## HERPUD1 (Homocysteine-responsive endoplasmic reticulum-resident ubiquitin-like domain member 1 protein) in Homo sapiens

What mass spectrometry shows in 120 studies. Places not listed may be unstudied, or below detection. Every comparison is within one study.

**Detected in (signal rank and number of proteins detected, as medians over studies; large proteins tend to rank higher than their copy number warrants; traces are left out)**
colorectal tumor | rank 2800 of 10000 (1 study)
HFFF-TERT fibroblasts (Homo sapiens with human cytomegalovirus) | rank 2800 of 7300 (1 study)
H4 neuroglioma cells | rank 2000 of 3500 (1 study)
KMS-34 cells | rank 2300 of 4700 (1 study)
IMR-90 cells | rank 3000 of 7500 (1 study)
SK-MEL-239 cells | rank 2500 of 4700 (1 study)
bone marrow plasma cells | rank 2600 of 4900 (2 studies, 1300 to 3800)
RPMI-8226 cells | rank 3100 of 6200 (2 studies, 1900 to 4400)
CD4+ CAR-T cells | rank 3000 of 5100 (1 study)
cultured cancer cells | rank 4000 of 8300 (1 study)
SiHa cells (Homo sapiens with Human papillomavirus type 16) | rank 2700 of 3900 (1 study)
SH-SY5Y cells | rank 4300 of 9400 (2 studies, 3100 to 5400)
Merkel cell carcinoma xenograft tumor (Homo sapiens with Mus musculus) | rank 4800 of 11000 (1 study)
22Rv1 cells | rank 3700 of 6200 (2 studies, 3000 to 4500)
pancreatic neuroendocrine neoplasm | rank 4000 of 7000 (1 study)
valve interstitial cells | rank 4300 of 7600 (1 study)
MM.1S cells | rank 4100 of 6800 (3 studies, 2100 to 5200)
K562 cells | rank 4200 of 6900 (1 study)
cancer cell lines | rank 4400 of 7300 (1 study)
HepG2 cells | rank 4600 of 8000 (8 studies, middle half 4400 to 5000)
MRC-5 cells (Homo sapiens with Simian adenovirus Y25 with Severe acute respiratory syndrome coronavirus 2) | rank 4000 of 5900 (1 study)
fibroblasts (Homo sapiens with human cytomegalovirus) | rank 4300 of 6600 (1 study)
SW1463 cells | rank 5000 of 8600 (1 study)
MCF7 cells | rank 5100 of 8900 (1 study)
iPSC-derived cardiomyocytes | rank 5700 of 11000 (1 study)
Huh7 cells | rank 5100 of 8600 (2 studies, 4600 to 5500)
RC-K8 cells | rank 4900 of 7800 (1 study)
N/TERT-1 keratinocytes | rank 4600 of 6900 (1 study)
skin fibroblasts | rank 4800 of 7300 (2 studies, 3800 to 5700)
EBC-1 cells | rank 4700 of 7100 (1 study)
Flp-In T-REx 293 cells | rank 5100 of 8300 (1 study)
A549 cells (Homo sapiens with Influenza A virus) | rank 5300 of 8800 (2 studies, 4800 to 5700)
A549 cells | rank 5200 of 8500 (2 studies, 3900 to 6400)
Huh7 cells (Homo sapiens with SARS coronavirus) | rank 4500 of 6500 (1 study)
SK-MEL-28 cells | rank 5900 of 11000 (1 study)
U-87 MG cells | rank 4900 of 7400 (1 study)
BT-549 cells | rank 4900 of 7500 (1 study)
breast tumor | rank 4700 of 6700 (1 study)
MDA-MB-231 cells | rank 5600 of 9500 (2 studies, 5000 to 6200)
A-498 cells | rank 4900 of 7400 (1 study)
HEK293T cells | rank 5100 of 7800 (1 study)
NCI-H929 cells | rank 5300 of 8500 (1 study)
MD55A3 cells | rank 5200 of 7700 (1 study)
HEK293 cells | rank 5500 of 8700 (1 study)
kidney tubular epithelial cells | rank 5800 of 9200 (1 study)
U2OS cells | rank 5700 of 8800 (2 studies, 4400 to 6900)
HCT116 cells | rank 6000 of 9600 (2 studies, 4600 to 7400)
prostate cancer cells | rank 6000 of 9600 (1 study)
iPSC-derived macrophages | rank 5800 of 9100 (1 study)
OCI-Ly1 cells | rank 5500 of 7900 (1 study)
HT-29 cells | rank 6100 of 9400 (2 studies, 6000 to 6200)
PSN1 cells | rank 6000 of 8900 (1 study)
MDA-MB-468 cells | rank 6900 of 11000 (1 study)
1321N1 cells | rank 7100 of 11000 (1 study)

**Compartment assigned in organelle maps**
endoplasmic reticulum | HEK293 cells, U2OS cells, THP-1 cells, A549 cells
endoplasmic reticulum, including peroxisome | HCC827 cells, NCI-H322 cells

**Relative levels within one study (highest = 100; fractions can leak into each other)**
SK-BR-3 cells 100, BT-549 cells 83, HCC1569 cells 78, HCC70 cells 65, down to MCF7 cells 42
HCC1419 cells 100, CAL-51 cells 88, HCC38 cells 80, HCC1143 cells 49, down to MDA-MB-157 cells 38
MN-60 cells 100, CCRF-SB cells 62, COG-LL-356h cells 51, TANOUE cells 49, down to COG-LL-394h cells 15
fractions of HEK293T cells: REEP5-positive ER membrane vesicles 100, microsomes 15, whole 4
fractions of HEK293T cells: SEC61b-positive ER membrane vesicles 100, microsomes 21, whole 9

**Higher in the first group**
human A673 Ewing sarcoma cells; 3D culture vs 2D adherent culture, control shGFP cells: 1.3× (n=3)
differentiated polarized monolayers of human ARPE-19 cells; LPS (24 h) vs untreated: 1.7× (n=3)
human ASC/TERT1 adipose-derived mesenchymal stem cells carrying an empty vector; osteogenic induction for 14 days vs growth medium (day 0), mock control cells: 5.6× (n=3)
human C3A hepatocellular carcinoma cells; 3D culture vs 2D culture: 1.6× (n=3)
embryoid bodies differentiated from human HS980 embryonic stem cells vs human HS980 embryonic stem cells; embryoid body differentiation vs undifferentiated stem cells: 2× (n=3)
human HCC827 lung adenocarcinoma cells; gefitinib-resistant HCC827/GR vs parental HCC827: 1.8× (n=3)
human HCT116 cells with auxin-inducible degron-tagged UPF1; auxin-induced UPF1 depletion (6 h) vs DMSO: 2.2× (n=4)
human HCT116 cells with auxin-inducible degron-tagged UPF1; auxin-induced UPF1 depletion (12 h) vs DMSO: 6.3× (n=3)
human HCT116 cells with auxin-inducible degron-tagged UPF1; auxin-induced UPF1 depletion (15 h) vs DMSO: 3.8× (n=5)
human HCT116 cells with auxin-inducible degron-tagged UPF1; auxin-induced UPF1 depletion (18 h) vs DMSO: 2.9× (n=5)
human HCT116 cells with auxin-inducible degron-tagged UPF1; auxin-induced UPF1 depletion (24 h) vs DMSO: 4.5× (n=4)
human Flp-In T-REx HEK293 cells inducibly expressing V5-FLAG-tagged GCase or empty vector; E326K GCase overexpression vs empty vector: 1.9× (n=2)
human Flp-In T-REx HEK293 cells inducibly expressing V5-FLAG-tagged GCase or empty vector; L444P GCase overexpression vs empty vector: 1.9× (n=2)
human HEK293T cells; MG132 vs DMSO in complete medium: 4.8× (n=4)
human HEK293T cells; MG132 vs DMSO in cysteine-free medium: 4.7× (n=4)
human HepG2 hepatoma cells; diclofenac plus interleukin-6 vs interleukin-6 alone: 1.8× (n=3)
human HFFF-TERT fibroblasts; MG132 (from 2 h after infection) vs no MG132, in vaccinia virus infection at 12 h: 11× (n=3)
human Huh7.5 hepatoma cells transduced with lentivirus; dengue virus 2 infection vs mock, in empty-vector control cells: quantified only in control DENV (n=5)
proliferative early-passage human IMR90 lung fibroblasts; serum starvation (0.01% FBS, 1 day) vs complete medium: 2× (n=3)
proliferative early-passage human IMR90 lung fibroblasts; hydrogen peroxide (2 h, lysed 24 h later) vs untreated: 1.5× (n=3)
human IMR90 lung fibroblasts; 8 uM Bortezomib (4 h) vs untreated, proliferative cells: 3× (n=4)
human IMR90 lung fibroblasts; 8 uM Bortezomib (4 h) vs untreated, senescent cells: 2.6× (n=4)
induced hepatocytes differentiated from human iPSCs in culture vs human induced pluripotent stem cells; induced hepatocytes vs iPSCs, both control: quantified only in iHep control (n=5)
human Ff-I01 iPSCs differentiated into hepatocyte-like cells in 2D culture; day 4 of differentiation vs day 0 iPSCs: 5.7× (n=2)
human Ff-I01 iPSCs differentiated into hepatocyte-like cells in 2D culture; day 7 of differentiation vs day 0 iPSCs: 2.8× (n=3)
human Ff-I01 iPSCs differentiated into hepatocyte-like cells in 2D culture; day 9 of differentiation vs day 0 iPSCs: 2.5× (n=3)
human Ff-I01 iPSCs differentiated into hepatocyte-like cells in 2D culture; day 11 of differentiation vs day 0 iPSCs: 4.2× (n=3); this study has 3 more such comparisons
human Jurkat T cells; activation for 6 h vs unstimulated: 2.6× (n=3)
human K029A melanoma cells; pitavastatin (24 h) vs DMSO, in BRAF-inhibitor resistant cells: 2.1× (n=3)
human K562 leukemia cells; CDS2 knockout vs control sgRNA: 3× (n=4)
human KASUMI-10 acute lymphoblastic leukemia cells; triciribine (6 h) vs DMSO (6 h): 1.5× (n=4)
human KASUMI-10 acute lymphoblastic leukemia cells; triciribine (24 h) vs DMSO (24 h): 1.3× (n=4)
human KASUMI-2 acute lymphoblastic leukemia cells; triciribine (6 h) vs DMSO (6 h): 1.3× (n=4)
human LNCaP cells grown in charcoal-stripped serum medium; 10 nM R1881 vs ethanol vehicle: 3.6× (n=3)
human MCF10A cells; TGF-β1 (10 days) vs untreated: 1.4× (n=2)
human MDA-MB-435 cells; CPYPP (10 µM, 24 h) vs untreated: 37× (n=2)
naive T cells from human blood, rested in culture for 24 h; PS-341 (bortezomib, 24 h) vs untreated: quantified only in Naive PS-341 (n=3)
human NCI-H2030 lung cancer cells; CDS2 knockout vs control sgRNA: 1.7× (n=4)
human OCI-Ly18 diffuse large B cell lymphoma cells; DOT1L inhibitor plus EZH2 inhibitor vs DMSO: 1.7× (n=4)
human OPM2 multiple myeloma cells; 3 nM carfilzomib (16 h) vs DMSO: 1.6× (n=3)
human PC3 cells; compound T (48 h) vs DMSO: 2.3× (n=3)
in vitro differentiated human SGBS adipocytes; 10 µM TBBPA vs DMSO (4 days): 4.1× (n=4)
in vitro differentiated human SGBS adipocytes; 10 µM TCBPA vs DMSO (4 days): 3.6× (n=4)
in vitro differentiated human SGBS adipocytes; 10 µM TBBPA vs DMSO (8 days): 11× (n=4)
in vitro differentiated human SGBS adipocytes; 10 µM TCBPA vs DMSO (8 days): 4.1× (n=4)
human SK-MEL-2 melanoma cells; CDS2 knockout vs control sgRNA: 1.8× (n=4)
human SW1222 colorectal cancer cells; acidic pH 6.4 vs pH 7.4, both in hypoxia: 2× (n=3)
human SW620 colorectal adenocarcinoma cells vs human SW480 colorectal adenocarcinoma cells; SW620 vs SW480 cells: 1.3× (n=3)
human U2OS cells; Bardoxolone vs DMSO: 1.7× (n=4)
human VCaP prostate cancer cells after 2 days in hormone-deprived medium; 1 nM R1881 for 14 h vs DMSO: 2.2× (n=3)
human VCaP prostate cancer cells after 2 days in hormone-deprived medium; 1 nM R1881 for 28 h vs DMSO: 2.5× (n=3)

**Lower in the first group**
human A549-ACE2 cells; DZNep vs vehicle, mock-infected: quantified only in mock vehicle (n=4)
human A549-ACE2 cells; DZNep vs vehicle, SARS-CoV-2 infected: quantified only in SARS-CoV-2 vehicle (n=4)
adrenal gland tissue from children; adrenocortical tumour vs normal adrenal tissue: 2× (n=32)
primary B cells isolated from human peripheral blood and cultured; EBV infection (7 days) vs uninfected: 1.4× (n=3)
human Calu-3 cells; SARS-CoV-2 infection (24 h) vs mock: 2.7× (n=3)
human D425 medulloblastoma cells; C7 (10 µM, 1 h) vs DMSO, both stimulated with bFGF: 1.6× (n=3)
human HCT-116 colon cancer cells; CB093 (24 h) vs DMSO: 2.9× (n=4)
human HEK293T cells; chronic heat stress 39 °C for 1 day vs 37 °C, Hsp90α knockout: 4.3× (n=3)
human HFFF-TERT fibroblasts; vaccinia virus 12 h vs 18 h mock: 2× (n=3)
human HFFF-TERT fibroblasts; vaccinia virus 18 h vs 18 h mock: 2.4× (n=3)
human HMC3 microglial cells; narciclasine (24 h) vs DMSO: 2.6× (n=3)
human Huh7 hepatoma cells; MERS-CoV infection (24 h) vs mock: 1.8× (n=3)
human induced pluripotent stem cells 201B7 vs human dermal fibroblasts HDF1388 in culture; iPSC 201B7 vs parental dermal fibroblasts: 4.2× (n=3)
human KOLF2.1J iPSCs differentiated into neurons in culture; day 21 of neuronal differentiation vs undifferentiated iPSCs: 1.6× (n=5)
human K029A melanoma cells; pitavastatin plus GGPP vs pitavastatin alone, in BRAF-inhibitor resistant cells: 1.6× (n=3)
human NCI-H1944 lung adenocarcinoma cells; IFN-γ (24 h) vs no IFN-γ, both with negative control siRNA: 2.2× (n=3)
human NCI-H1944 lung adenocarcinoma cells; IFN-γ (48 h) vs no IFN-γ, both with negative control siRNA: 2× (n=3)
human NCI-H1944 lung adenocarcinoma cells; IFN-γ (24 h) vs no IFN-γ, both with PTP4A1 siRNA: 1.3× (n=3)
human PSN1 pancreatic cancer cells; JNJ-64619178 plus indisulam (96 h) vs DMSO: 1.7× (n=8)
human SU-DHL-6 diffuse large B cell lymphoma cells; DOT1L inhibitor plus EZH2 inhibitor vs DMSO: 2.9× (n=4)
human naive pluripotent stem cells differentiated in 2D culture toward trophectoderm; 2% DMSO vs N2B27 medium without DMSO: 1.8×
human U2OS cells; EL133 vs Bardoxolone: 1.5× (n=4)

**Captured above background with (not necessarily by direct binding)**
anti-FLAG pull-downs from human cells expressing FLAG-tagged constructs; RP11-433J24.5 microprotein pull-down vs FLAG control: quantified only in RP11-433J24.5 bait (n=3)
RHBDL4 substrate-trap pull-downs from human cells; RHBDL4 Dap trap vs catalytically dead Ala RHBDL4: quantified only in Dap trap (n=3)
streptavidin pull-downs of biotinylated proteins from human cells expressing TurboID constructs; TurboID-KCNK3 pull-down vs YFP or empty-vector control: quantified only in TurboID-KCNK3 (n=4)
streptavidin pull-downs of biotinylated proteins from human HEK293T cells transiently expressing APEX2 fusion proteins; GPER1-APEX2 proximity labelling vs APEX2-NES control: quantified only in GPER1-APEX2 (n=3)
streptavidin pull-downs of biotinylated proteins from human HEK293T cells transiently expressing APEX2 fusion proteins; GPER1-APEX2 with estradiol vs APEX2-NES control: quantified only in GPER1-APEX2 + E2 (n=3)
anti-FLAG pull-downs from human HEK293T cells; FLAG-USP19 pull-down vs FLAG-MXRA8 pull-down: 2.6× (n=4)
streptavidin pull-downs from ER membrane fractions of human HEK293T cells treated with oleic acid; TurboID-TMEM120A vs TurboID-NES: 12× (n=3)

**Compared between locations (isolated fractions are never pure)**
Homo sapiens CD4+ T cells; membrane/organelle fraction vs cytosol, resting cells: 2.6× higher (n=3)

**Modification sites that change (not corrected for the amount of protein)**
S90 phosphorylation (Q15011): human MM.1S multiple myeloma cells; 18 nM carfilzomib (24 h) vs DMSO: 9.5× higher (n=3)